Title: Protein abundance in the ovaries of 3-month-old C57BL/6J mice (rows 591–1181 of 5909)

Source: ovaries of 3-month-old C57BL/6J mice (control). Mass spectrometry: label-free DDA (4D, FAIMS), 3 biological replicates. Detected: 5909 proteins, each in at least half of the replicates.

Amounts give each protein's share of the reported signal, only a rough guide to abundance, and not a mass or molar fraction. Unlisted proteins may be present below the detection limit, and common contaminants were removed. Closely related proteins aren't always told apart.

Srrt: 0.032%; Ifitm3: 0.032%; U2af2: 0.032%; Prpf19: 0.032%; Psmc4: 0.032%; G3bp1: 0.032%; Ehd2: 0.032%; Abhd4: 0.032%; Bhmt: 0.032%; Smg1: 0.032%; Ddx21: 0.032%; Nop58: 0.032%; Psma7: 0.032%; Nucb1: 0.032%; Psma6: 0.032%; Rnf213: 0.031%; Atl3: 0.031%; Usp5: 0.031%; Rpl4: 0.031%; Suclg1: 0.031%; Anxa7: 0.031%; Eif3e: 0.031%; Prdx5: 0.031%; Hspa1a: 0.031%; Chchd6: 0.031%; Erc1: 0.031%; Gsto1: 0.031%; Eif2s3x: 0.031%.
Akr1c6: 0.031%; Npepps: 0.031%; Rpl7: 0.031%; Ruvbl1: 0.031%; Ak3: 0.031%; Apoh: 0.031%; Banf1: 0.031%; Macroh2a1: 0.031%; Stxbp2: 0.031%; Supt16h: 0.031%; Serbp1: 0.031%; Gpx1: 0.03%; Rbm14: 0.03%; Dnpep: 0.03%; Ig gamma-2A chain C region secreted form (P01864): 0.03%; Sorbs2: 0.03%; Txnl1: 0.03%; Gsta4: 0.03%; Lamb2: 0.03%; Rtn4: 0.03%; Eif2s1: 0.03%; Psmc6: 0.03%; Kif5b: 0.03%; Hmgcs1: 0.03%; Ppa1: 0.03%; Hmgb1: 0.03%; Pdha1: 0.03%; Lama4: 0.03%.
Uba2: 0.03%; Blvrb: 0.03%; Arpc1b: 0.03%; Slc25a24: 0.03%; Rpl32: 0.03%; Ech1: 0.03%; Psmc1: 0.03%; Acadsb: 0.03%; Ptges3: 0.029%; Cotl1: 0.029%; Pgls: 0.029%; Nampt: 0.029%; Sf3a1: 0.029%; Tpp2: 0.029%; H1-4: 0.029%; Pcca: 0.029%; Psmd3: 0.029%; C1qbp: 0.029%; Smc3: 0.029%; Cdc42bpb: 0.029%; Pnp: 0.029%; Eif3i: 0.029%; Esd: 0.029%; Wdr12: 0.029%; Lrrc59: 0.029%; Psmc3: 0.029%; Psmd6: 0.028%; Trim33: 0.028%.
Macf1: 0.028%; Uso1: 0.028%; Mgarp: 0.028%; Nsfl1c: 0.028%; Srsf6: 0.028%; Dlat: 0.028%; Psmd12: 0.028%; Rpl34: 0.028%; Psma4: 0.028%; Hacd3: 0.028%; Arpc4: 0.028%; Atox1: 0.028%; Nme2: 0.028%; Ywhab: 0.028%; Arfgap1: 0.028%; Ap2m1: 0.028%; Slc25a11: 0.027%; Pck2: 0.027%; Qars1: 0.027%; Tns1: 0.027%; Itih4: 0.027%; Pnpla8: 0.027%; Txndc5: 0.027%; Bgn: 0.027%; Naalad2: 0.027%; Vat1: 0.027%; Dbi: 0.027%; Psma3: 0.027%.
Smarca5: 0.027%; Rbp1: 0.027%; Plaa: 0.027%; Krt18: 0.027%; Cp: 0.027%; Lgals3: 0.027%; Dlst: 0.027%; Upf1: 0.026%; Eif4g2: 0.026%; Rps25: 0.026%; Atp5me: 0.026%; Ahsa1: 0.026%; Hdac2: 0.026%; Isyna1: 0.026%; Dbn1: 0.026%; Rpl35a: 0.026%; Rac1: 0.026%; Ssb: 0.026%; Rpl18a: 0.026%; Lman1: 0.026%; Cnn3: 0.026%; Rab5c: 0.026%; Rpl11: 0.026%; Fhl1: 0.026%; Cstb: 0.026%; Mrc1: 0.025%; Cyp1b1: 0.025%; Psmb2: 0.025%.
Cnbp: 0.025%; Ndufv1: 0.025%; Rpl28: 0.025%; Cul4b: 0.025%; Erp44: 0.025%; Pcna: 0.025%; Asl: 0.025%; Rps7: 0.025%; Rars1: 0.025%; Samm50: 0.025%; Eif4g1: 0.025%; Uqcrb: 0.025%; FAM120A: 0.025%; Gna13: 0.025%; Pfdn6: 0.025%; Itgav: 0.025%; Synm: 0.025%; Clu: 0.025%; Iars1: 0.025%; Rpl7a: 0.025%; Acad8: 0.025%; Sacm1l: 0.025%; Acaa1a: 0.025%; Myo1b: 0.025%; Rab14: 0.025%; Clic1: 0.025%; S100a13: 0.025%; Septin2: 0.025%.
Psmb6: 0.025%; Lgmn: 0.025%; Caprin1: 0.025%; Cad: 0.025%; Rps5: 0.024%; Dnm2: 0.024%; Sae1: 0.024%; Plin3: 0.024%; Cbx3: 0.024%; Eif4b: 0.024%; Cbr1: 0.024%; Sod2: 0.024%; Aldh4a1: 0.024%; Arhgap1: 0.024%; Cdh11: 0.024%; Cycs: 0.024%; Gspt1: 0.024%; Rpl22: 0.024%; Mccc1: 0.024%; Ighg2b: 0.024%; Dpep1: 0.024%; Copg1: 0.024%; Usp9x: 0.024%; Ide: 0.024%; Cnpy2: 0.024%; Snrpf: 0.024%; Usp7: 0.024%; Clpx: 0.024%.
Ranbp1: 0.024%; Fbn2: 0.023%; Hnrnpll: 0.023%; Apoe: 0.023%; Col4a2: 0.023%; Mvp: 0.023%; Gpx7: 0.023%; Rnpep: 0.023%; Mapk3: 0.023%; Hcfc1: 0.023%; Plcb3: 0.023%; Nid2: 0.023%; Epdr1: 0.023%; Farsb: 0.023%; Rad23b: 0.023%; Aars1: 0.023%; Hspb1: 0.023%; Erp29: 0.023%; Hibch: 0.023%; Ddx6: 0.023%; Gart: 0.023%; Prkacb: 0.023%; Capn2: 0.023%; Arf3: 0.023%; Cox6a1: 0.023%; Acin1: 0.023%; Ddx46: 0.023%; Sh3bgrl: 0.023%.
Srpra: 0.023%; Ube2o: 0.023%; Samhd1: 0.023%; Clta: 0.023%; Carhsp1: 0.023%; Fdps: 0.023%; Rpl31: 0.023%; Srsf2: 0.023%; Rpl27a: 0.022%; Mat2a: 0.022%; Nfs1: 0.022%; Nup93: 0.022%; Psmd13: 0.022%; Ctnnb1: 0.022%; Akr7a2: 0.022%; Erh: 0.022%; Sf3a3: 0.022%; Kank2: 0.022%; Psap: 0.022%; Capg: 0.022%; Capn1: 0.022%; Hsd17b11: 0.022%; Rps6ka3: 0.022%; Hsd17b10: 0.022%; Hnrnpul1: 0.022%; Api5: 0.022%; Dync1i2: 0.022%; Serpina1b: 0.022%.
Myl12b: 0.022%; Cpa3: 0.022%; Gm2a: 0.022%; Luc7l2: 0.022%; Ilf2: 0.022%; Apoa2: 0.022%; Ddx42: 0.022%; Rps10: 0.022%; Snx3: 0.022%; Slc25a13: 0.022%; Kars1: 0.022%; Shmt2: 0.022%; Dnm1l: 0.021%; Tanc2: 0.021%; Mogs: 0.021%; Fkbp3: 0.021%; Tmpo: 0.021%; Mtap: 0.021%; Ap3d1: 0.021%; Tpp1: 0.021%; Arpc3: 0.021%; Fabp4: 0.021%; Asph: 0.021%; Mcm3: 0.021%; Ctsz: 0.021%; Supt5h: 0.021%; Map4: 0.021%; Zng1: 0.021%.
Stmn1: 0.021%; Bicd2: 0.021%; Tcerg1: 0.021%; Rpl23: 0.021%; Rbm3: 0.021%; Rps8: 0.021%; Coro1b: 0.021%; Spr: 0.021%; Rplp2: 0.021%; Rcn1: 0.021%; Pafah1b1: 0.021%; Rab1b: 0.021%; Cops4: 0.021%; Umps: 0.021%; Rpl9: 0.021%; Paics: 0.021%; Psmb5: 0.021%; Rmdn2: 0.021%; Npc2: 0.021%; Pgm2: 0.02%; Sntb2: 0.02%; Pygl: 0.02%; Lgals7: 0.02%; Rps15: 0.02%; Atp5mf: 0.02%; Lancl1: 0.02%; Pi4ka: 0.02%; Rpl27: 0.02%.
Gsr: 0.02%; Sri: 0.02%; Pfkl: 0.02%; Naca: 0.02%; Hars1: 0.02%; Scarb1: 0.02%; Sars1: 0.02%; Letm1: 0.02%; Rab2a: 0.02%; Snrpg: 0.02%; Ate1: 0.02%; Ccar2: 0.02%; Srm: 0.02%; Esyt1: 0.02%; Pds5b: 0.02%; Gja1: 0.02%; Strap: 0.02%; Oxct1: 0.02%; Ckap5: 0.02%; Cox6c: 0.02%; Ca2: 0.02%; U2surp: 0.02%; Slc25a12: 0.02%; Slc25a20: 0.02%; Lars1: 0.019%; Ndufs2: 0.019%; Cryl1: 0.019%; Cops3: 0.019%.
Myo6: 0.019%; Dpp3: 0.019%; Manf: 0.019%; Glb1: 0.019%; Snrpd3: 0.019%; Puf60: 0.019%; Pgrmc1: 0.019%; Ctps1: 0.019%; Vps26a: 0.019%; Ube3a: 0.019%; Sfxn3: 0.019%; Tmed9: 0.019%; Cox5a: 0.019%; Egfr: 0.019%; Rpl26: 0.019%; Otub1: 0.019%; Top1: 0.019%; Ap2a1: 0.019%; Psmb4: 0.019%; Sec22b: 0.019%; Cmpk1: 0.019%; Cenpv: 0.019%; Nlrp5: 0.019%; Atp5mk: 0.019%; Acsl4: 0.019%; Lasp1: 0.019%; Akr1b8: 0.019%; Ube2l3: 0.018%.
Psma2: 0.018%; Ube2i: 0.018%; Pak2: 0.018%; Nckap1: 0.018%; Rpl30: 0.018%; Rps23: 0.018%; Rps17: 0.018%; Ctsa: 0.018%; Ahcyl1: 0.018%; Larp1: 0.018%; Rps13: 0.018%; Gid8: 0.018%; Sart3: 0.018%; Tnpo1: 0.018%; Igkv12-41: 0.018%; Pdlim4: 0.018%; Dag1: 0.018%; Col4a1: 0.018%; Crip1: 0.018%; Lrpap1: 0.018%; Rbm39: 0.018%; Serpinf2: 0.018%; Nat10: 0.018%; Eif3f: 0.018%; Mtarc2: 0.018%; Ola1: 0.018%; Mecp2: 0.018%; Mtch2: 0.018%.
Trmt1l: 0.018%; Raly: 0.018%; Rras: 0.018%; Cdc5l: 0.018%; Chchd3: 0.018%; Rsu1: 0.018%; S100a10: 0.018%; Sec61a1: 0.018%; Cma1: 0.018%; Acaca: 0.018%; H1-5: 0.018%; Thbs1: 0.018%; Rcn3: 0.018%; Ugt1a6: 0.018%; Ogn: 0.018%; Glul: 0.018%; Csde1: 0.017%; Arl8b: 0.017%; Nars1: 0.017%; Alyref: 0.017%; Dnaja2: 0.017%; Usp14: 0.017%; Ndrg2: 0.017%; Itih2: 0.017%; Pygm: 0.017%; Bcap31: 0.017%; Mcm6: 0.017%; Clip1: 0.017%.
Eif5: 0.017%; Gnaq: 0.017%; Smpdl3b: 0.017%; Pycr3: 0.017%; Cyc1: 0.017%; Dkc1: 0.017%; Stx4: 0.017%; Txnrd1: 0.017%; Vwa8: 0.017%; Tomm70: 0.017%; Slc25a1: 0.017%; Son: 0.017%; Abce1: 0.017%; Tpd52l2: 0.017%; Nit2: 0.017%; Mtch1: 0.017%; Acot2: 0.017%; Cul4a: 0.017%; Myg1: 0.017%; Eif3d: 0.017%; Opa1: 0.017%; Cacybp: 0.017%; Rbbp4: 0.017%; Mtmr6: 0.017%; Idh3g: 0.017%; Blvra: 0.017%; Prdx4: 0.017%; Ybx1: 0.017%.
Polr2a: 0.017%; Hspa14: 0.017%; Naga: 0.017%; Psmb7: 0.017%; Csnk2a1: 0.017%; Tars1: 0.017%; Stt3a: 0.017%; Lama5: 0.017%; Cgn: 0.017%; Pafah1b2: 0.017%; Cpsf1: 0.017%; Hprt1: 0.017%; Rbm8a: 0.017%; Eml2: 0.017%; Tra2b: 0.017%; Yap1: 0.017%; Enpep: 0.017%; Phgdh: 0.017%; Sar1b: 0.016%; Cpne3: 0.016%; Ppp2r2a: 0.016%; Cluh: 0.016%; Cul1: 0.016%; Gpc4: 0.016%; Capza1: 0.016%; Srbd1: 0.016%; Bclaf1: 0.016%; Svil: 0.016%.
H1-1: 0.016%; Rcc1: 0.016%; Abat: 0.016%; Ctbp2: 0.016%; Arsb: 0.016%; Dcps: 0.016%; Timm44: 0.016%; Naa15: 0.016%; Atp6v1b2: 0.016%; Smu1: 0.016%; Flot1: 0.016%; Nudt21: 0.016%; Hip1: 0.016%; RTRAF: 0.016%; Tmem43: 0.016%; Adnp: 0.016%; Pacsin2: 0.016%; Bub3: 0.016%; Palld: 0.016%; Plin2: 0.016%; Purb: 0.016%; Ggt5: 0.016%; Gps1: 0.016%; Cnot1: 0.016%; Nup133: 0.016%; Ktn1: 0.016%; Hsd17b7: 0.016%; Galk1: 0.016%.
Cbr3: 0.016%; Ecm1: 0.016%; Impdh2: 0.016%; Zranb2: 0.016%; Sarnp: 0.016%; Pura: 0.016%; Adsl: 0.016%; Actr2: 0.016%; Gclc: 0.016%; F2: 0.016%; Sun2: 0.016%; Atp6v1c1: 0.016%; Coro1c: 0.016%; Gnb2: 0.016%; Atp5f1e: 0.016%; Pcyt1a: 0.016%; Dbt: 0.016%; Cyp51a1: 0.016%; Snu13: 0.016%; Eif3h: 0.016%; Eloc: 0.016%; Rabl3: 0.016%; Dnttip2: 0.016%; Niban1: 0.015%; Pls3: 0.015%; Ewsr1: 0.015%; Rock2: 0.015%; Safb2: 0.015%.
Nploc4: 0.015%; Myo7a: 0.015%; Twf1: 0.015%; Aldh1a2: 0.015%; Fkbp10: 0.015%; Slmap: 0.015%; Ppp1r12a: 0.015%; Col6a5: 0.015%; Mars1: 0.015%; Parva: 0.015%; Pafah1b3: 0.015%; Ecpas: 0.015%; Mtor: 0.015%; Add1: 0.015%; Pitpnb: 0.015%; Hdgfl2: 0.015%; Ndufs3: 0.015%; Nsun2: 0.015%; Rpl14: 0.015%; Aldh18a1: 0.015%; Slc12a7: 0.015%; Anxa11: 0.015%; Nomo1: 0.015%; Lamtor2: 0.015%; Dctn1: 0.015%; Alad: 0.015%; Dctn2: 0.015%; Lbr: 0.015%.
Rpl21: 0.015%; Rufy1: 0.015%; Mon2: 0.015%; Dnajc3: 0.015%; Pnn: 0.015%; Impa1: 0.015%; Acad10: 0.015%; Abcb1a: 0.015%; Nup98: 0.015%; Nasp: 0.015%; Crnkl1: 0.015%; Sub1: 0.015%; Actl6a: 0.015%; Cygb: 0.015%; Ugp2: 0.015%; Atad3a: 0.015%; Rpl37a: 0.015%; Ssrp1: 0.015%; Hm13: 0.015%; Erap1: 0.015%; Srek1: 0.015%; Pdk3: 0.015%; Pepd: 0.015%; Xpo5: 0.015%; Itpr1: 0.015%; Rtn3: 0.015%; Nup155: 0.015%; Psmd7: 0.015%.
Rpl24: 0.015%; Rps27: 0.015%; Pdlim7: 0.015%.